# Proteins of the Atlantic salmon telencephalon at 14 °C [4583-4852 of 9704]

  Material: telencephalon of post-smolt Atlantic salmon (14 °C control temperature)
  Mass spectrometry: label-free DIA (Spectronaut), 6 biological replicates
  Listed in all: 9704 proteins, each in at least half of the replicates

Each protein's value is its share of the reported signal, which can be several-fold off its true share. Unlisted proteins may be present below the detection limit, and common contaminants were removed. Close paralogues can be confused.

  ubr1 (E3 ubiquitin-protein ligase) [A0A1S3QTJ8] [17 ppm]
  SAT2 (Diamine N-acetyltransferase 2) [C0HD38] [17 ppm]
  LOC106600918 (Pre-B-cell leukemia transcription factor 1-like isoform X1) [A0A1S3R8L1] [17 ppm, found in 3 of 6]
  LOC106594127 (DnaJ homolog subfamily C member 2-like) [A0A1S3QMK3] [17 ppm]
  LOC106566422 (Transmembrane 9 superfamily member) [A0A1S3LHA2] [17 ppm]
  LOC106562948 (Torsin) [A0A1S3KY18] [17 ppm]
  LOC106567133 (45 kDa calcium-binding protein) [A0A1S3LKY0] [17 ppm]
  LOC106603288 (Neurofibromin-like isoform X1) [A0A1S3RK86] [17 ppm]
  LOC106581254 (Neurofibromin-like isoform X1) [A0A1S3NTD5] [17 ppm]
  LOC106612148 (Clathrin interactor 1-like isoform X1) [A0A1S3SW40] [17 ppm]
  LOC106563041 (AP-3 complex subunit beta) [A0A1S3KZK8] [17 ppm]
  LOC106568645 (Fibrinogen C domain-containing protein 1-like isoform X1) [A0A1S3LUV9] [17 ppm]
  vps41 (Vacuolar protein sorting-associated protein 41 homolog) [A0A1S3NCH1] [17 ppm]
  RBM4 (RNA-binding protein 4) [C0HAR4] [17 ppm]
  LOC106573307 (Early endosome antigen 1-like isoform X1) [A0A1S3MKK5] [17 ppm]
  LOC106584719 (Eukaryotic translation initiation factor 3 subunit J) [A0A1S3PDN7] [17 ppm]
  LOC106585259 (Ankyrin-1-like isoform X2) [A0A1S3PGI4] [17 ppm]
  LOC106586139 (Complement C3-like) [A0A1S3PMF1] [17 ppm]
  sf3a1 (Splicing factor 3A subunit 1 isoform X3) [B5X263] [17 ppm]
  LOC106563186 (RNA-binding protein EWS-like isoform X1) [A0A1S3KZ92] [17 ppm]
  ptprn2 (Receptor-type tyrosine-protein phosphatase N2 isoform X1) [A0A1S3Q834] [17 ppm]
  rock2 (non-specific serine/threonine protein kinase) [A0A1S3R664] [17 ppm]
  LOC106583441 (Protein bassoon-like isoform X1) [A0A1S3P652] [17 ppm]
  LOC106574282 (CCR4-NOT transcription complex subunit 9) [A0A1S3MQT4] [17 ppm]
  LOC106607601 (Axin interactor, dorsalization-associated protein isoform X1) [A0A1S3S749] [17 ppm]
  LOC106586230 (Neurabin-1-like isoform X1) [A0A1S3PM47] [17 ppm]
  LOC106596746 (Ankyrin repeat domain-containing protein 34A-like) [A0A1S3QTR9] [17 ppm]
  DSCR3 (Down syndrome critical region protein 3) [B5X5W3] [17 ppm]
  LOC106613668 (BOS complex subunit NCLN) [A0A1S3T4X4] [17 ppm]
  LOC100380732 (GRB2-associated-binding protein 1 isoform X1) [A0A1S3SKS4] [17 ppm]
  LOC106609279 (Calcium/calmodulin-dependent protein kinase type 1D-like) [A0A1S3SGC5] [17 ppm]
  LOC106599070 (Selenoprotein T) [A0A1S3R0C9] [17 ppm]
  LOC106602055 (Carboxypeptidase) [A0A1S3RC94] [17 ppm]
  LOC106561796 (Protein quaking-A isoform X1) [A0A1S3KSH7] [17 ppm]
  LOC106602526 (Choline transporter-like protein) [A0A1S3REU4] [17 ppm]
  LOC106593735 (protein-tyrosine-phosphatase) [A0A1S3QLF5] [17 ppm]
  stambp (STAM-binding protein) [A0A1S3PKR0] [17 ppm]
  PSMB8a (Proteasome subunit beta) [A7KDZ9] [17 ppm]
  LOC106611755 (Acidic fibroblast growth factor intracellular-binding protein-like) [A0A1S3STU9] [17 ppm]
  LOC106568395 (Sorting nexin) [A0A1S3LT70] [17 ppm]
  LOC106607171 (Hsc70-interacting protein-like isoform X1) [A0A1S3S4L4] [17 ppm]
  LOC106562963 (Formin-binding protein 1-like isoform X1) [A0A1S3KXX0] [17 ppm]
  LOC106594878 (Guanine nucleotide-binding protein subunit alpha-13-like) [A0A1S3QPV9] [17 ppm]
  LOC106586720 (SPRY domain-containing protein 7) [A0A1S3PQ60] [17 ppm]
  LOC106609173 (DENN domain-containing protein 11) [A0A1S3SFL8] [17 ppm]
  lars2 (leucine--tRNA ligase) [A0A1S3RWV6] [17 ppm]
  LOC106602973 (GTP cyclohydrolase 1) [A0A1S3RGY8] [17 ppm]
  LOC106571548 (aminoacyl-tRNA hydrolase) [A0A1S3MAX1] [17 ppm]
  LOC106576198 (Inter-alpha-trypsin inhibitor heavy chain H2-like) [A0A1S3N022] [17 ppm]
  slc6a11 (Transporter) [A0A1S3P8A3] [17 ppm]
  METL9 (Methyltransferase-like protein 9) [B5X2M0] [17 ppm]
  LOC106608996 (Kinesin light chain) [A0A1S3SEM6] [17 ppm]
  LOC106580635 (Protein rapunzel isoform X2) [A0A1S3NPS8] [17 ppm]
  LOC106597322 (Probable ubiquitin carboxyl-terminal hydrolase FAF-X) [A0A1S3QVS1] [17 ppm]
  LOC106590358 (Dynein heavy chain 5, axonemal-like) [A0A1S3QA02] [17 ppm]
  fam96a (MIP18 family protein FAM96A) [A0A1S3KLC2] [17 ppm]
  hnrnpl (Heterogeneous nuclear ribonucleoprotein L isoform X1) [A0A1S3NRD8] [17 ppm]
  MBD3 (Methyl-CpG-binding domain protein 3) [B5X1J3] [17 ppm]
  LOC106568444 (GTP:AMP phosphotransferase AK3, mitochondrial) [A0A1S3LTE0] [17 ppm]
  LOC106574862 (Synapse-associated protein 1-like isoform X2) [A0A1S3MTM3] [17 ppm]
  LOC106560870 (Cadherin-13-like isoform X1) [A0A1S3KM99] [17 ppm]
  LOC106613866 (Glypican-5-like) [A0A1S3T627] [17 ppm]
  thrap3 (Thyroid hormone receptor-associated protein 3 isoform X1) [A0A1S3M4D5] [17 ppm]
  LOC106578100 (non-specific serine/threonine protein kinase) [A0A1S3N9N4] [17 ppm]
  PSB4 (Proteasome subunit beta) [B5X9D0] [17 ppm]
  gucy1b3 (guanylate cyclase) [A0A1S3RGX8] [17 ppm]
  GEMI2 (Gem-associated protein 2) [B5XGF4] [17 ppm]
  TUSC2 (Tumor suppressor candidate 2) [B5X7Q5] [17 ppm]
  LOC106560502 (Torsin-1A-interacting protein 2-like) [A0A1S3KK08] [17 ppm]
  LOC106583642 (thioredoxin-disulfide reductase) [A0A1S3P7E1] [17 ppm]
  LOC106577492 (GrpE protein homolog) [A0A1S3N7F9] [17 ppm]
  LOC106583412 (protein-tyrosine-phosphatase) [A0A1S3P5Y4] [17 ppm]
  LOC106587622 (F-box only protein 22-like) [A0A1S3PVF1] [17 ppm]
  LOC106599757 (Adhesion G protein-coupled receptor L2-like isoform X1) [A0A1S3R2E1] [17 ppm]
  LOC106601280 (Cdc42-interacting protein 4 homolog isoform X1) [A0A1S3R9N7] [17 ppm, found in 5 of 6]
  LOC106582296 (GDP-fucose protein O-fucosyltransferase 2) [A0A1S3NZJ9] [17 ppm]
  LOC106591350 (Lysophosphatidylcholine acyltransferase 1-like) [A0A1S3QDH1] [17 ppm]
  LOC106565858 (Calcium/calmodulin-dependent protein kinase type 1-like isoform X1) [A0A1S3LDA1] [17 ppm]
  LOC106562153 (Amyloid beta A4 precursor protein-binding family A member 2-like isoform X1) [A0A1S3KUM0] [17 ppm]
  lxn (Latexin isoform X1) [A0A1S3SXD5] [17 ppm]
  LOC106607051 (GTPase IMAP family member 7-like isoform X1) [A0A1S3S3Z7] [17 ppm]
  LOC100380641 (HECT-type E3 ubiquitin transferase) [A0A1S3MI81] [17 ppm]
  GNAI3 (Guanine nucleotide-binding protein G(K) subunit alpha) [B5X3R5] [17 ppm]
  PIR (Pirin) [B5XGN8] [17 ppm]
  LOC106605394 (Guanine nucleotide-binding protein-like 1) [A0A1S3RX32] [17 ppm]
  LOC106612961 (2-hydroxyacyl-CoA lyase 2) [A0A1S3T0P6] [17 ppm]
  LOC106598067 (Paraoxonase) [A0A1S3QXJ7] [17 ppm]
  LOC106578890 (Snaclec 1-like) [A0A1S3NEN6] [17 ppm]
  LOC106583520 (Prolargin-like) [A0A1S3P6P0] [17 ppm, found in 4 of 6]
  LOC106570380 (Succinate dehydrogenase [ubiquinone] flavoprotein subunit, mitochondrial) [A0A1S3M4E4] [17 ppm]
  LOC106571078 (Myotubularin-related protein 9-like) [A0A1S3M7Q5] [17 ppm]
  LOC106604740 (Phospholipid-transporting ATPase) [A0A1S3RSA7] [17 ppm, found in 5 of 6]
  chga (Chromogranin-A isoform X1) [A0A1S3MBI0] [17 ppm]
  LOC106595188 (Heat shock 70 kDa protein 14-like) [A0A1S3QPQ7] [17 ppm]
  LOC106575631 (Peripheral plasma membrane protein CASK-like) [A0A1S3MY99] [17 ppm]
  LOC106580084 (Vacuolar protein sorting-associated protein 13A-like isoform X1) [A0A1S3NLS4] [17 ppm]
  LOC106610620 (RNA transcription, translation and transport factor protein) [A0A1S3SME1] [17 ppm]
  SAST (oleoyl-[acyl-carrier-protein] hydrolase) [B5XCQ8] [17 ppm]
  LOC106570265 (Ras-related protein Rab-39B-like) [A0A1S3M3S3] [17 ppm]
  LYPA1 (palmitoyl-protein hydrolase) [B5XAH2] [17 ppm]
  LOC106602977 (Dipeptidyl peptidase 3) [A0A1S3RGX2] [17 ppm]
  LOC106602024 (Sorting nexin) [A0A1S3RC61] [17 ppm]
  LOC100380866 (Histone-lysine N-trimethyltransferase SMYD5) [A0A1S3R795] [17 ppm]
  LOC106583473 (Synaptophysin-like protein 1) [A0A1S3P6C4] [17 ppm]
  LOC106604201 (Vesicular integral-membrane protein VIP36-like isoform X1) [A0A1S3RPB6] [17 ppm]
  LOC106590032 (N-chimaerin-like isoform X1) [A0A1S3Q7S1] [17 ppm]
  LOC106599159 (Epidermal retinol dehydrogenase 2-like isoform X2) [A0A1S3R065] [17 ppm]
  LOC106600559 (Neurocan core protein-like) [A0A1S3R6W2] [16 ppm]
  LOC106609608 (Exocyst complex component Sec8) [A0A1S3SI65] [16 ppm]
  zyx (Zyxin isoform X1) [A0A1S3MY21] [16 ppm]
  LOC106576218 (Enoyl-CoA hydratase domain-containing protein 3, mitochondrial-like isoform X1) [A0A1S3MZR7] [16 ppm]
  LOC106607177 (Neuroendocrine convertase 2-like isoform X1) [A0A1S3S4Y2] [16 ppm]
  LOC106578897 (Lethal(2) giant larvae protein homolog 2-like) [A0A1S3NDX2] [16 ppm]
  LOC106569287 (NudC domain-containing protein 3-like) [A0A1S3LYG6] [16 ppm]
  LOC106562076 (Tyrosine-protein kinase receptor) [A0A1S3KTS0] [16 ppm]
  LOC106561613 (Transmembrane protein 263-like) [A0A1S3KR84] [16 ppm]
  kiaa1217 (Sickle tail protein homolog isoform X1) [A0A1S3LYD2] [16 ppm]
  LOC106577924 (CD99 antigen-like protein 2) [A0A1S3N8X5] [16 ppm]
  LOC106604253 (UDP-N-acetylglucosamine--peptide N-acetylglucosaminyltransferase 110 kDa subunit) [A0A1S3RPL0] [16 ppm]
  LOC106567773 (Zinc finger MYM-type protein 3-like) [A0A1S3LPV5] [16 ppm]
  LOC106590380 (GTP-binding protein Rheb-like isoform X1) [A0A1S3QAC3] [16 ppm]
  LOC106582012 (Importin subunit alpha) [A0A1S3NXZ1] [16 ppm]
  LOC106578491 (Calponin) [A0A1S3NBJ0] [16 ppm]
  ddrgk1 (DDRGK domain-containing protein 1) [A0A1S3LBR3] [16 ppm]
  LOC106579853 (Bridging integrator 3-like) [A0A1S3NK84] [16 ppm, found in 5 of 6]
  snx4 (Sorting nexin-4 isoform X1) [A0A1S3PNK7] [16 ppm]
  LOC106578928 (Protein transport protein Sec24C-like isoform X1) [A0A1S3NE38] [16 ppm]
  LOC106595368 (UPF0585 protein C16orf13 homolog A-like) [A0A1S3QS52] [16 ppm]
  LOC106565263 (Casein kinase II subunit alpha isoform X1) [A0A1S3L9Y9] [16 ppm]
  LOC106588450 (CCR4-NOT transcription complex subunit 3-like isoform X1) [A0A1S3PZ16] [16 ppm]
  LOC106601187 (Protein NLRC3-like) [A0A1S3RA77] [16 ppm]
  LOC106611764 (Cationic amino acid transporter 3-like) [A0A1S3STX4] [16 ppm]
  LOC106572210 (Rab3 GTPase-activating protein non-catalytic subunit-like isoform X1) [A0A1S3MEV6] [16 ppm]
  LOC106569347 (ATP-binding cassette sub-family B member 8, mitochondrial-like) [A0A1S3LYX8] [16 ppm]
  aldh3a2 (Aldehyde dehydrogenase) [A0A1S3NV07] [16 ppm]
  LOC106592236 (RNA-binding protein 12B-A-like) [A0A1S3QGC6] [16 ppm]
  RRFM (Ribosome-recycling factor, mitochondrial) [B5XEQ2] [16 ppm]
  exog (Nuclease EXOG, mitochondrial) [A0A1S3QBM0] [16 ppm]
  CATL1 (Cathepsin L1) [B9EP08] [16 ppm]
  LOC106566148 (Neurofilament medium polypeptide-like) [A0A1S3LEV0] [16 ppm]
  LOC106581002 (Complement C4-B-like) [A0A1S3NRS7] [16 ppm]
  LOC106594394 (WAS/WASL-interacting protein family member 1-like) [A0A1S3QMF2] [16 ppm, found in 5 of 6]
  LOC106567217 (Nucleolar protein 4-like) [A0A1S3LL66] [16 ppm, found in 5 of 6]
  LOC106571678 (Neurexin-3b isoform X1) [A0A1S3MBB7] [16 ppm]
  LOC106603798 (Vasodilator-stimulated phosphoprotein-like isoform X1) [A0A1S3RNJ0] [16 ppm]
  LOC106583497 (ADP-ribosylation factor-like protein 8A) [A0A1S3P6N4] [16 ppm]
  LOC106578301 (Liprin-alpha-3-like isoform X1) [A0A1S3NAH5] [16 ppm]
  exoc1 (Exocyst complex component 1 isoform X1) [A0A1S3PA57] [16 ppm]
  serpind1 (Heparin cofactor 2) [A0A1S3NM66] [16 ppm]
  prpf6 (Pre-mRNA-processing factor 6) [A0A1S3LGV3] [16 ppm]
  ubxn4 (UBX domain-containing protein 4 isoform X1) [A0A1S3P059] [16 ppm]
  LOC106588372 (Nascent polypeptide-associated complex subunit alpha, muscle-specific form-like) [A0A1S3PYH6] [16 ppm]
  LOC106574449 (Cytoplasmic protein) [A0A1S3MRL1] [16 ppm]
  CC068 (COX assembly mitochondrial protein) [B5X7A7] [16 ppm]
  LOC106561909 (Serine/threonine-protein kinase BRSK2-like isoform X1) [A0A1S3KTU5] [16 ppm]
  LOC106587118 (Autophagy-related protein 13) [A0A1S3PTR8] [16 ppm]
  LOC106605890 (Serine/threonine protein phosphatase 2A regulatory subunit) [A0A1S3RZG5] [16 ppm]
  LOC106564013 (Eukaryotic translation initiation factor 3 subunit B) [A0A1S3L3B5] [16 ppm]
  LOC106602919 (Putative monooxygenase p33MONOX) [A0A1S3RGP5] [16 ppm]
  fam192a (Protein FAM192A isoform X1) [A0A1S3MN18] [16 ppm]
  LOC106606975 (Na(+)/H(+) exchange regulatory cofactor NHE-RF) [A0A1S3S415] [16 ppm]
  LOC106582018 (Phosphoinositide phospholipase C) [A0A1S3NY11] [16 ppm]
  scamp2 (Secretory carrier-associated membrane protein) [A0A1S3KM47] [16 ppm]
  LOC106581769 (Calcium-binding mitochondrial carrier protein Aralar1-like) [A0A1S3NW82] [16 ppm]
  LOC106590300 (ATP-dependent zinc metalloprotease YME1L1-like isoform X1) [A0A1S3Q9K0] [16 ppm]
  LOC106582845 (Contactin-4-like isoform X1) [A0A1S3P2R6] [16 ppm, found in 5 of 6]
  LOC106575599 (Tensin-like) [A0A1S3MY63] [16 ppm]
  hcls1 (Hematopoietic cell-specific Lyn substrate 1 isoform X1) [A0A1S3SH19] [16 ppm]
  LOC106565475 (Uncharacterized protein LOC106565475) [A0A1S3LCG4] [16 ppm]
  LOC106601156 (Glutamate receptor) [A0A1S3R8Y7] [16 ppm]
  LOC106600544 (Uncharacterized protein isoform X1) [A0A1S3R6I0] [16 ppm]
  rnmt (mRNA cap guanine-N7 methyltransferase) [A0A1S3M6Q7] [16 ppm]
  LPPR1 (Lipid phosphate phosphatase-related protein type 1) [C0HBR2] [16 ppm]
  SNRPA (U1 small nuclear ribonucleoprotein A) [B5XCU4] [16 ppm]
  LOC106609395 (Membrane-associated guanylate kinase, WW and PDZ domain-containing protein 2-like isoform X1) [A0A1S3SH36] [16 ppm]
  LOC106591022 (Gasdermin PUB domain-containing protein) [A0A1S3QCJ2] [16 ppm, found in 4 of 6]
  LOC106613672 (Coatomer subunit epsilon) [A0A1S3T4X9] [16 ppm]
  dars2 (Aspartate--tRNA ligase, mitochondrial) [A0A1S3R176] [16 ppm]
  LOC106601742 (Ribonucloprotein) [A0A1S3RCI4] [16 ppm]
  LOC106575999 (Protein phosphatase 1H-like) [A0A1S3MYX0] [16 ppm]
  gstz1 (maleylacetoacetate isomerase) [A0A1S3QIP7] [16 ppm]
  LOC106605108 (Nuclear inhibitor of protein phosphatase 1-like) [A0A1S3RUD8] [16 ppm]
  pp12c (Protein phosphatase 1 regulatory subunit) [A0A1S3PN64] [16 ppm]
  gart (Trifunctional purine biosynthetic protein adenosine-3) [A0A1S3MUM9] [16 ppm]
  bcas3 (Breast carcinoma-amplified sequence 3 isoform X1) [A0A1S3T002] [16 ppm]
  LOC106602508 (Uncharacterized protein isoform X2) [A0A1S3RFW3] [16 ppm]
  LOC100380747 (Neurabin-2) [A0A1S3Q5Q5] [16 ppm]
  LOC106613276 (Vomeronasal type-2 receptor 1-like) [A0A1S3T2L8] [16 ppm, found in 5 of 6]
  LOC106586393 (Voltage-dependent L-type calcium channel subunit beta-4-like isoform X1) [A0A1S3PN56] [16 ppm]
  LOC106590204 (Ras-related protein Ral-A isoform X1) [A0A1S3QAK4] [16 ppm]
  LOC106568864 (Eukaryotic translation initiation factor 4 gamma 1-like isoform X1) [A0A1S3LWV8] [16 ppm]
  LOC106593873 (Ryanodine receptor 2-like) [A0A1S3QMX4] [16 ppm]
  sardh (Sarcosine dehydrogenase, mitochondrial) [A0A1S3KRA4] [16 ppm]
  RRS1 (Ribosome biogenesis regulatory protein) [B5XEG4] [16 ppm, found in 5 of 6]
  LOC106585952 (WD repeat and FYVE domain-containing protein 3-like) [A0A1S3PKI8] [16 ppm]
  LOC106575549 (Uncharacterized protein LOC106575549 isoform X1) [A0A1S3MWI6] [16 ppm]
  LOC106613696 (Ryanodine receptor 2-like) [A0A1S3T536] [16 ppm]
  LOC106597319 (Serine/threonine-protein kinase PRP4 homolog) [A0A1S3QWG2] [16 ppm]
  LOC106591268 (Sulfhydryl oxidase) [A0A1S3QD91] [16 ppm]
  sepw1 (Selenoprotein W) [A0A1S3L0D7] [16 ppm]
  LOC106560658 (protein kinase C) [A0A1S3KKE8] [16 ppm]
  tsc22d1 (TSC22 domain family protein 1 isoform X1) [A0A1S3PP43] [16 ppm]
  LOC106580786 (Unconventional myosin-Ic-like isoform X2) [A0A1S3NQH6] [16 ppm]
  LOC106609095 (Laminin subunit beta-1-like) [A0A1S3SF68] [16 ppm]
  LOC106573141 (Eukaryotic translation initiation factor 4 gamma 2-like) [A0A1S3MKG4] [16 ppm]
  LOC106561981 (CKLF-like MARVEL transmembrane domain-containing protein 4 isoform X1) [A0A1S3KTD7] [16 ppm]
  LOC106610795 (glutaminyl-peptide cyclotransferase) [A0A1S3SNE3] [16 ppm]
  LOC106593728 (Phosphoribosyl pyrophosphate synthase-associated protein 2) [A0A1S3QLF0] [16 ppm]
  srgap3 (SLIT-ROBO Rho GTPase-activating protein 3 isoform X1) [A0A1S3LBY0] [16 ppm]
  slc7a3 (Cationic amino acid transporter 3) [A0A1S3RTF1] [16 ppm]
  GLRX1 (Glutaredoxin-1) [B5XBD7] [16 ppm]
  LOC106587688 (Cell surface glycoprotein 1-like) [A0A1S3PX29] [16 ppm]
  LOC106570595 (Protein SET-like) [A0A1S3M5S2] [16 ppm]
  tgfbrap1 (Transforming growth factor-beta receptor-associated protein 1 isoform X1) [A0A1S3MY19] [16 ppm]
  LOC106560845 (UPF0183 protein C16orf70 homolog isoform X1) [A0A1S3KMY0] [16 ppm]
  LOC106599673 (Oxysterol-binding protein) [A0A1S3R249] [16 ppm]
  LOC106606672 (Aminoacyl tRNA synthase complex-interacting multifunctional protein 2-like) [A0A1S3S257] [16 ppm]
  LOC106577069 (Phytanoyl-CoA hydroxylase-interacting protein-like isoform X1) [A0A1S3N449] [16 ppm]
  LOC106573421 (Serine/threonine-protein phosphatase 6 regulatory subunit 2-like isoform X1) [A0A1S3ML22] [16 ppm]
  LOC106586174 (Plakophilin-4-like isoform X1) [A0A1S3PLN9] [16 ppm, found in 5 of 6]
  LOC106610228 (Casein kinase I isoform delta-B isoform X1) [A0A1S3SKR0] [16 ppm]
  ldhd (Probable D-lactate dehydrogenase, mitochondrial isoform X1) [A0A1S3KML8] [16 ppm]
  RIFK (riboflavin kinase) [B5X4N0] [16 ppm]
  LOC106606498 (DnaJ homolog subfamily A member 3, mitochondrial-like isoform X1) [A0A1S3S1B9] [16 ppm]
  LOC106608236 (SNW domain-containing protein 1) [A0A1S3SB33] [16 ppm]
  LOC106560824 (Enhancer of mRNA-decapping protein 4) [A0A1S3KMS4] [16 ppm]
  lamtor2 (Ragulator complex protein LAMTOR2) [B5X7X4] [16 ppm]
  LOC106562689 (LRP chaperone MESD) [A0A1S3KWX9] [16 ppm]
  LOC106562632 (Transmembrane emp24 domain-containing protein 2-like isoform X1) [A0A1S3KWM3] [16 ppm]
  LAP2B (Lamina-associated polypeptide 2, isoforms beta/gamma) [C0H9M0] [16 ppm]
  LOC106565276 (Alpha-1-syntrophin-like isoform X1) [A0A1S3L9Q1] [16 ppm]
  LOC106568348 (Guanine nucleotide-binding protein G(Q) subunit alpha-like) [A0A1S3LSY5] [16 ppm]
  vrk3 (Serine/threonine-protein kinase VRK3 isoform X1) [A0A1S3KUS7] [16 ppm]
  LOC106599479 (Disco-interacting protein 2 homolog C isoform X1) [A0A1S3R2X9] [16 ppm]
  LOC106584375 (DNA-binding protein RFX2 isoform X1) [A0A1S3PC39] [16 ppm]
  ezr (Ezrin) [A0A1S3M923] [16 ppm]
  LOC106589570 (TOM1-like protein 2 isoform X1) [A0A1S3Q5I0] [16 ppm]
  LOC106604364 (Thiosulfate sulfurtransferase/rhodanese-like domain-containing protein 1) [A0A1S3RPZ1] [16 ppm]
  LOC106584443 (CUGBP Elav-like family member 5 isoform X1) [A0A1S3PC89] [16 ppm]
  LOC106610815 (Serine/arginine repetitive matrix protein 1-like isoform X2) [C0HAD3] [16 ppm]
  LOC106572358 (Regulation of nuclear pre-mRNA domain-containing protein 1B-like) [A0A1S3MFP5] [16 ppm]
  LOC106606425 (ethanolamine-phosphate cytidylyltransferase) [A0A1S3S0W3] [16 ppm]
  NEUM (Neuromodulin) [B5X0W5] [16 ppm]
  LOC106608160 (Acyl-coenzyme A thioesterase 1-like) [A0A1S3SAP3] [16 ppm]
  LOC106567799 (SWI/SNF-related matrix-associated actin-dependent regulator of chromatin subfamily A member 5-like isoform X1) [A0A1S3LPU8] [16 ppm]
  LOC106568343 (Calcium/calmodulin-dependent protein kinase type IV-like) [A0A1S3LT83] [16 ppm]
  LOC106603264 (Roundabout homolog 1-like isoform X1) [A0A1S3RIP6] [16 ppm]
  mrps25 (28S ribosomal protein S25, mitochondrial) [A0A1S3LIE9] [16 ppm]
  LOC106564805 (Oxysterol-binding protein) [A0A1S3L6V0] [16 ppm]
  LOC106612664 (Transmembrane protein 199-like) [A0A1S3SYW5] [16 ppm]
  LOC106562785 (non-specific serine/threonine protein kinase) [A0A1S3KX30] [16 ppm]
  LOC106580679 (Lamin-A-like) [A0A1S3NQJ2] [16 ppm]
  WDR82 (WD repeat-containing protein 82) [B5X8X9] [16 ppm]
  LOC106566338 (Deoxyribonuclease) [A0A1S3LFL0] [16 ppm, found in 4 of 6]
  LOC106567806 (Non-histone chromosomal protein HMG-14A-like) [A0A1S3LQ91] [16 ppm]
  LOC106578021 (Purine nucleoside phosphorylase) [A0A1S3N978] [16 ppm]
  fxyd9b (FXYD domain-containing ion transport regulator) [B0S4R0] [16 ppm]
  fam129a (Protein Niban) [A0A1S3KK62] [16 ppm]
  LOC106604268 (Moesin-like) [A0A1S3RQX9] [16 ppm]
  LOC106576513 (YY1-associated factor 2-like) [A0A1S3N1K9] [16 ppm]
  LOC106572032 (Calcium-transporting ATPase) [A0A1S3MDS3] [16 ppm]
  LOC106572096 (Peptidase inhibitor 16-like) [A0A1S3MDZ5] [16 ppm, found in 5 of 6]
  LOC106571319 (Laminin subunit alpha-4-like isoform X1) [A0A1S3M9N4] [16 ppm]
  rtn4ip1 (Reticulon-4-interacting protein 1, mitochondrial) [A0A1S3SN66] [16 ppm]
  tfg (Protein TFG isoform X2) [A0A1S3NXH2] [16 ppm]
  RDH14 (Retinol dehydrogenase 14) [B5X4P3] [16 ppm]
  LOC106599451 (Brefeldin A-inhibited guanine nucleotide-exchange protein 1-like isoform X1) [A0A1S3R1Z2] [16 ppm]
  LOC106566670 (Dedicator of cytokinesis protein 3-like isoform X1) [A0A1S3LHH5] [16 ppm]
  cssa12h10orf76 (UPF0668 protein C10orf76 homolog) [A0A1S3L4K7] [16 ppm]
  LOC106608321 (Translation initiation factor eIF-2B subunit delta-like) [A0A1S3SBG3] [16 ppm]